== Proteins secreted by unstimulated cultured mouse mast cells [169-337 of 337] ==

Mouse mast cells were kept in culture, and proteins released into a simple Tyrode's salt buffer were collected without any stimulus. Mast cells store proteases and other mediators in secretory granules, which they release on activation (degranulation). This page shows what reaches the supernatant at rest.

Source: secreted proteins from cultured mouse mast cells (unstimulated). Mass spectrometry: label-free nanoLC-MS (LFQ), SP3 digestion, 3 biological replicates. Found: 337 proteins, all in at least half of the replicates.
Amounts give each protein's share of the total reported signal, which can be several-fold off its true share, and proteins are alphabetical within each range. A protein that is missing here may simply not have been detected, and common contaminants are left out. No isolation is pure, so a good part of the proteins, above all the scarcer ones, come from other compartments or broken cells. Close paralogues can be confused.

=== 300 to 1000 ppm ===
• Adgre5, Adhesion G protein-coupled receptor E5 [usual location: cell membrane and secreted]
• Ahnak, AHNAK nucleoprotein
• Akr1a1, Aldo-keto reductase family 1 member A1 [usual location: cytoplasm and cytosol]
• Anxa5, Annexin A5
• Coro1c, Coronin-1C [usual location: cell membrane and cell projection]
• Ddah2, Putative hydrolase DDAH2 [usual location: cytoplasm and mitochondrion]
• Glb1, Beta-galactosidase [usual location: lysosome]
• Gnai2, Guanine nucleotide-binding protein G(i) subunit alpha-2 [usual location: cytoplasm and cytoskeleton]
• Gnb2, Guanine nucleotide-binding protein G(I)/G(S)/G(T) subunit beta-2 [usual location: cytoplasm and perinuclear region]
• Gpx1, Glutathione peroxidase 1 [usual location: cytoplasm and mitochondrion]
• Grn, Progranulin [usual location: secreted and lysosome]
• H1-2, Histone H1.2 [usual location: nucleus and chromosome]
• Hmgn2, Non-histone chromosomal protein HMG-17 [usual location: nucleus and cytoplasm]
• Hnrnpa1, Heterogeneous nuclear ribonucleoprotein A1 [usual location: nucleus and cytoplasm]
• Ide, Insulin-degrading enzyme [usual location: cytoplasm and cytosol]
• Man2b2, Epididymis-specific alpha-mannosidase [usual location: secreted]
• Ndrg1, Protein NDRG1 [usual location: cytoplasm and cytosol]
• Niban2, Protein Niban 2 [usual location: cytoplasm and cytosol]
• Ostf1, Osteoclast-stimulating factor 1 [usual location: cytoplasm]
• Ppp1ca, Serine/threonine-protein phosphatase PP1-alpha catalytic subunit [usual location: cytoplasm and nucleus]
• Psma2, Proteasome subunit alpha type-2 [usual location: cytoplasm and nucleus]
• Psma4, Proteasome subunit alpha type-4 [usual location: cytoplasm and nucleus]
• Rack1, Small ribosomal subunit protein RACK1 [usual location: cell membrane and cytoplasm]
• Retnlg, Resistin-like gamma [usual location: secreted]
• Rpl18, Large ribosomal subunit protein eL18 [usual location: cytoplasm and cytosol]
• S100a6, Protein S100-A6 [usual location: nucleus and cytoplasm]
• Sh3bgrl, Adapter Sh3bgrl [usual location: cytoplasm and cytosol]
• Sumo2, Small ubiquitin-related modifier 2 [usual location: nucleus and pml body]
• Vat1, Synaptic vesicle membrane protein VAT-1 homolog [usual location: cytoplasm and mitochondrion]
• Ywhah, 14-3-3 protein eta [usual location: cytoplasm]

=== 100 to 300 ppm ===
• Anp32b, Acidic leucine-rich nuclear phosphoprotein 32 family member B [usual location: nucleus]
• Anxa1, Annexin A1 [usual location: nucleus and cytoplasm]
• Anxa2, Annexin A2 [usual location: secreted and extracellular space]
• Arf1/Arf3/Arf2, ADP-ribosylation factor 1 [usual location: Golgi and synapse]
• Arpc4, Actin-related protein 2/3 complex subunit 4 [usual location: cytoplasm and cytoskeleton]
• Atp6v1a, V-type proton ATPase catalytic subunit A [usual location: cytoplasm and cytosol]
• B2m, Beta-2-microglobulin [usual location: secreted]
• Banf1, Barrier-to-autointegration factor [usual location: nucleus and chromosome]
• Blvra, Biliverdin reductase A [usual location: cytoplasm and cytosol]
• Capza1, F-actin-capping protein subunit alpha-1 [usual location: cytoplasm and cytoskeleton]
• Casp3, Caspase-3 [usual location: cytoplasm]
• Cdc42, Cell division control protein 42 homolog [usual location: cell membrane and midbody]
• Cfp, Properdin [usual location: secreted]
• Ctsz, Cathepsin Z [usual location: lysosome]
• Dcps, m7GpppX diphosphatase [usual location: cytoplasm and nucleus]
• Dpp7, Dipeptidyl peptidase 2 [usual location: lysosome and cytoplasmic vesicle]
• Eml2, Echinoderm microtubule-associated protein-like 2 [usual location: cytoplasm and cytoskeleton]
• Flna, Filamin-A [usual location: cytoplasm and cell cortex]
• Grb2, Growth factor receptor-bound protein 2 [usual location: nucleus and cytoplasm]
• Hcls1, Hematopoietic lineage cell-specific protein [usual location: mitochondrion]
• Hmgb2, High mobility group protein B2 [usual location: nucleus and chromosome]
• Hnrnpab, Heterogeneous nuclear ribonucleoprotein A/B [usual location: nucleus and cytoplasm]
• Hnrnpc, Heterogeneous nuclear ribonucleoproteins C1/C2 [usual location: nucleus]
• Hnrnpd, Heterogeneous nuclear ribonucleoprotein D0 [usual location: nucleus and cytoplasm]
• Hnrnpf, Heterogeneous nuclear ribonucleoprotein F [usual location: nucleus and nucleoplasm]
• Hnrnpl, Heterogeneous nuclear ribonucleoprotein L [usual location: nucleus and nucleoplasm]
• Hprt1, Hypoxanthine-guanine phosphoribosyltransferase [usual location: cytoplasm]
• Hsp90aa1, Heat shock protein HSP 90-alpha [usual location: nucleus and cytoplasm]
• Idua, Alpha-L-iduronidase [usual location: lysosome]
• Il1rl1, Interleukin-1 receptor-like 1 [usual location: cell membrane and secreted]
• Inpp5d, Phosphatidylinositol 3,4,5-trisphosphate 5-phosphatase 1 [usual location: cytoplasm and cell membrane]
• Lamp1, Lysosome-associated membrane glycoprotein 1 [usual location: lysosome and endosome membrane]
• Lasp1, LIM and SH3 domain protein 1 [usual location: cytoplasm and cell cortex]
• Lgals3, Galectin-3 [usual location: cytoplasm and nucleus]
• Lta4h, Leukotriene A-4 hydrolase [usual location: cytoplasm]
• Lxn, Latexin [usual location: cytoplasm]
• Mtpn, Myotrophin [usual location: cytoplasm and nucleus]
• Mvp, Major vault protein [usual location: cytoplasm and nucleus]
• Naga, Alpha-N-acetylgalactosaminidase [usual location: lysosome]
• Nagk, N-acetyl-D-glucosamine kinase
• Nqo2, Ribosyldihydronicotinamide dehydrogenase [quinone] [usual location: cytoplasm]
• Nutf2, Nuclear transport factor 2 [usual location: cytoplasm and cytosol]
• P2rx4, P2X purinoceptor 4 [usual location: cell membrane and lysosome]
• Padi2, Protein-arginine deiminase type-2 [usual location: cytoplasm]
• Pafah1b1, Platelet-activating factor acetylhydrolase IB subunit beta [usual location: cytoplasm and cytoskeleton]
• Papss2, Bifunctional 3'-phosphoadenosine 5'-phosphosulfate synthase 2
• Pdcd6ip, Programmed cell death 6-interacting protein [usual location: cytoplasm and cytosol]
• Pebp1, Phosphatidylethanolamine-binding protein 1 [usual location: cytoplasm]
• Pnp, Purine nucleoside phosphorylase [usual location: cytoplasm]
• Prdx2, Peroxiredoxin-2 [usual location: cytoplasm]
• Prkacb, cAMP-dependent protein kinase catalytic subunit beta [usual location: cytoplasm and cell membrane]
• Psmb2, Proteasome subunit beta type-2 [usual location: cytoplasm and nucleus]
• Psmb4, Proteasome subunit beta type-4 [usual location: cytoplasm and nucleus]
• Psmb6, Proteasome subunit beta type-6 [usual location: cytoplasm and nucleus]
• Psmb8, Proteasome subunit beta type-8 [usual location: cytoplasm and nucleus]
• Ptpn6, Tyrosine-protein phosphatase non-receptor type 6 [usual location: cytoplasm and nucleus]
• Ptprc, Receptor-type tyrosine-protein phosphatase C [usual location: cell membrane and membrane raft]
• Pygl, Glycogen phosphorylase, liver form [usual location: cytoplasm and cytosol]
• Rab27b, Ras-related protein Rab-27B [usual location: membrane and late endosome]
• Rap1a, Ras-related protein Rap-1A [usual location: cell membrane and cell junction]
• Rdx, Radixin [usual location: cell membrane and cytoplasm]
• Rpl10a, Large ribosomal subunit protein uL1 [usual location: cytoplasm]
• Rpl11, Large ribosomal subunit protein uL5 [usual location: nucleus and nucleolus]
• Rpl14, Large ribosomal subunit protein eL14 [usual location: cytoplasm]
• Rpl5, Large ribosomal subunit protein uL18 [usual location: cytoplasm and nucleus]
• Rps10, Small ribosomal subunit protein eS10 [usual location: cytoplasm and nucleus]
• Rps12, Small ribosomal subunit protein eS12 [usual location: nucleus and nucleolus]
• Rps13, Small ribosomal subunit protein uS15 [usual location: cytoplasm and nucleus]
• Rps15a, Small ribosomal subunit protein uS8 [usual location: cytoplasm and nucleus]
• Rps16, Small ribosomal subunit protein uS9 [usual location: cytoplasm and nucleus]
• Rps19, Small ribosomal subunit protein eS19 [usual location: cytoplasm and nucleus]
• Rps20, Small ribosomal subunit protein uS10 [usual location: cytoplasm]
• Rps25, Small ribosomal subunit protein eS25 [usual location: cytoplasm]
• Rps3, Small ribosomal subunit protein uS3 [usual location: cytoplasm and nucleus]
• Rps3a, Small ribosomal subunit protein eS1 [usual location: cytoplasm and nucleus]
• Rps5, Small ribosomal subunit protein uS7 [usual location: cytoplasm and nucleus]
• Rps7, Small ribosomal subunit protein eS7 [usual location: cytoplasm and cytoskeleton]
• Rragc/Rragd, Ras-related GTP-binding protein C [usual location: cytoplasm and nucleus]
• Selenbp2/Selenbp1, Selenium-binding protein 2 [usual location: nucleus and cytoplasm]
• Slc3a2, Amino acid transporter heavy chain SLC3A2 [usual location: apical cell membrane and cell membrane]
• Sod2, Superoxide dismutase [Mn], mitochondrial [usual location: mitochondrion]
• Sqstm1, Sequestosome-1 [usual location: cytoplasmic vesicle and autophagosome]
• Tpm4, Tropomyosin alpha-4 chain [usual location: cytoplasm and cytoskeleton]
• Ube2l3, Ubiquitin-conjugating enzyme E2 L3 [usual location: nucleus and cytoplasm]
• Ugp2, UTP--glucose-1-phosphate uridylyltransferase [usual location: cytoplasm]
• Vps26a, Vacuolar protein sorting-associated protein 26A [usual location: cytoplasm and endosome membrane]
• Vps29, Vacuolar protein sorting-associated protein 29 [usual location: cytoplasm and membrane]

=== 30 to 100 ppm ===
• Abracl, Costars family protein ABRACL
• Acyp1, Acylphosphatase-1
• Ada, Adenosine deaminase [usual location: cell membrane and cell junction]
• Adh5, Alcohol dehydrogenase class-3 [usual location: cytoplasm]
• Anp32e, Acidic leucine-rich nuclear phosphoprotein 32 family member E [usual location: cytoplasm and nucleus]
• Atox1, Copper transport protein ATOX1
• C1qbp, Complement component 1 Q subcomponent-binding protein, mitochondrial
• Copb2, Coatomer subunit beta' [usual location: cytoplasm and cytosol]
• Ctsc, Dipeptidyl peptidase 1 [usual location: lysosome]
• Dynll1/Dynll2, Dynein light chain 1, cytoplasmic [usual location: cytoplasm and cytoskeleton]
• Fdps, Farnesyl pyrophosphate synthase [usual location: cytoplasm]
• Fermt3, Fermitin family homolog 3 [usual location: cell projection and podosome]
• Gdi1, Rab GDP dissociation inhibitor alpha [usual location: cytoplasm and Golgi]
• Glod4, Glyoxalase domain-containing protein 4 [usual location: mitochondrion]
• H2-D1/H2-L, H-2 class I histocompatibility antigen, D-B alpha chain [usual location: membrane]
• Hdgf, Hepatoma-derived growth factor [usual location: nucleus and cytoplasm]
• Hmgn5, High mobility group nucleosome-binding domain-containing protein 5 [usual location: nucleus]
• Idh1, Isocitrate dehydrogenase [NADP] cytoplasmic [usual location: cytoplasm and cytosol]
• Impa1, Inositol monophosphatase 1 [usual location: cytoplasm]
• Lsm8, U6 snRNA-associated Sm-like protein LSm8 [usual location: nucleus]
• Manf, Mesencephalic astrocyte-derived neurotrophic factor [usual location: secreted and endoplasmic reticulum]
• Ncstn, Nicastrin [usual location: membrane and cytoplasmic vesicle membrane]
• Nherf1, Na(+)/H(+) exchange regulatory cofactor NHE-RF1 [usual location: cytoplasm and apical cell membrane]
• Pgls, 6-phosphogluconolactonase [usual location: cytoplasm]
• Plbd2, Putative phospholipase B-like 2 [usual location: lysosome]
• Ppp2r1a, Serine/threonine-protein phosphatase 2A 65 kDa regulatory subunit A alpha isoform [usual location: cytoplasm and nucleus]
• Rab11b/Rab11a, Ras-related protein Rab-11B [usual location: recycling endosome membrane and cytoplasmic vesicle]
• Rab1b, Ras-related protein Rab-1B [usual location: cytoplasm and membrane]
• Rab32, Ras-related protein Rab-32 [usual location: mitochondrion and cytoplasmic vesicle]
• Rbmx/Rbmxl1, RNA-binding motif protein, X chromosome [usual location: nucleus]
• Rpl12, Large ribosomal subunit protein uL11 [usual location: cytoplasm]
• Rpl15, Large ribosomal subunit protein eL15 [usual location: cytoplasm]
• Rpl18a, Large ribosomal subunit protein eL20 [usual location: cytoplasm]
• Rpl26, Large ribosomal subunit protein uL24 [usual location: cytoplasm]
• Rpl7a, Large ribosomal subunit protein eL8 [usual location: cytoplasm]
• Rplp0, Large ribosomal subunit protein uL10 [usual location: nucleus and cytoplasm]
• Rps28, Small ribosomal subunit protein eS28 [usual location: cytoplasm and cytosol]
• S100a11, Protein S100-A11 [usual location: cytoplasm and nucleus]
• Serpina3g/Serpina3n/Serpina3f, Serine protease inhibitor A3G [usual location: cytoplasm and nucleus]
• Slpi, Antileukoproteinase [usual location: secreted]
• Snrpd3, Small nuclear ribonucleoprotein Sm D3 [usual location: cytoplasm and cytosol]
• Tsn, Translin [usual location: cytoplasm and nucleus]
• Txndc17, Thioredoxin domain-containing protein 17 [usual location: cytoplasm]

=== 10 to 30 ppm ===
• Cuta, Protein CutA
• Eloc, Elongin-C [usual location: nucleus]
• Enpp4, Bis(5'-adenosyl)-triphosphatase enpp4 [usual location: cell membrane]
• Gmfb, Glia maturation factor beta
• Npc1, NPC intracellular cholesterol transporter 1 [usual location: late endosome membrane and lysosome]
• Pafah1b2, Platelet-activating factor acetylhydrolase IB subunit alpha2 [usual location: cytoplasm]
• Rpl34, Large ribosomal subunit protein eL34 [usual location: cytoplasm and cytosol]
• Slc18a2, Synaptic vesicular amine transporter [usual location: cytoplasmic vesicle and secretory vesicle]
• Zbtb8os, Protein archease